# LIPC (Hepatic triacylglycerol lipase), Homo sapiens

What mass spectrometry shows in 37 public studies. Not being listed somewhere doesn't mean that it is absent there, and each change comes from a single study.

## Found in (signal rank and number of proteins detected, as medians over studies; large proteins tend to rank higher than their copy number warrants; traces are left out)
lens capsule  #42 of 680 (2 studies, 37 to 47)
anterior lens capsule  #670 of 5500 (1 study)
lens  #620 of 980 (1 study)
hepatocyte spheroids  #1300 of 3100 (2 studies, 1000 to 1600)
aqueous humor  #1000 of 1500 (2 studies, 740 to 1300)
liver spheroids  #2800 of 5900 (1 study)
liver  #2800 of 4900 (13 studies, middle half 2400 to 3300)
kidney  #3400 of 6400 (1 study)
induced hepatocytes  #3300 of 5900 (1 study)
Caco-2 cells  #2800 of 4200 (1 study)
Huh7 cells (Homo sapiens with SARS coronavirus)  #3700 of 6500 (1 study)
HepG2 cells  #4100 of 6700 (2 studies, 3100 to 5000)
Huh7 cells  #4700 of 9000 (4 studies, 4500 to 4900)

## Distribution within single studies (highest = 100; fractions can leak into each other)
MOLT-16 cells 100, SEM cells 63, KARPAS-45 cells 58, HPB-ALL cells 52, down to RPMI-8402 cells 11
PLC/PRF/5 cells 100, HuH-1 cells 60, Huh7 cells 39, Hep3B cells 18, down to HLF cells 1
PLC/PRF/5 cells 100, HuH-1 cells 60, Huh7 cells 40, Hep3B cells 19, down to HLF cells 1

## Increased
induced hepatocytes differentiated from human iPSCs in culture vs human induced pluripotent stem cells | induced hepatocytes vs iPSCs, both control | quantified only in iHep control (n=5)
human Ff-I01 iPSCs differentiated into hepatocyte-like cells in 2D culture | day 11 of differentiation vs day 0 iPSCs | 2.8-fold (n=3)
human Ff-I01 iPSCs differentiated into hepatocyte-like cells in 2D culture | day 13 of differentiation vs day 0 iPSCs | 27-fold (n=3)
human Ff-I01 iPSCs differentiated into hepatocyte-like cells in 2D culture | day 17 of differentiation vs day 0 iPSCs | 27-fold (n=2)
human Ff-I01 iPSCs differentiated into hepatocyte-like cells in 2D culture | day 21 of differentiation vs day 0 iPSCs | 17-fold (n=3)
fresh-frozen tumour tissue from patients with liver or bile duct cancers | hepatocellular carcinoma vs intrahepatic cholangiocarcinoma on normal liver | 8.1-fold (n=6)

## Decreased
extracellular vesicles isolated from human amniotic fluid | term vs second trimester gestation | quantified only in Second trimester (n=6)
3D spheroids of primary human hepatocytes | serum-free substitute vs fetal bovine serum at seeding, 2 weeks culture | 1.7-fold (n=4)
human HepG2 hepatoma cells | diclofenac vs DMSO vehicle | 1.6-fold (n=3)
human Huh7 hepatoma cells | MERS-CoV infection (24 h) vs mock | 1.9-fold (n=3)
human Huh7.5 hepatoma cells transduced with lentivirus | dengue virus 2 infection vs mock, in empty-vector control cells | 3.5-fold (n=5)
liver tissue from patients with hepatocellular carcinoma | hepatocellular carcinoma tumor vs adjacent non-tumor tissue | 2.1-fold (n=124)
immune cell-depleted cell pellets (tumor, hepatocyte and stromal cells) from liver tissue of patients with hepatocellular carcinoma | hepatocellular carcinoma tumor vs adjacent non-tumorous liver | 2.6-fold (n=29)
liver tissue of adults | autoimmune hepatitis vs metabolic dysfunction-associated steatotic liver disease | 1.7-fold (n=15)